## Neurospora crassa acu-5, Acetyl-coenzyme A synthetase [P16929]

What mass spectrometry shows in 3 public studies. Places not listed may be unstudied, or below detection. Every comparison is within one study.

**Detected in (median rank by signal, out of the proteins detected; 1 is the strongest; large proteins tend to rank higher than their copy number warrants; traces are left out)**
  mycelium [rank 62 of 3600 (1 study)]
  conidia [rank 150 of 3600 (1 study)]
  cultured cells [rank 460 of 3200 (2 studies, 120 to 800)]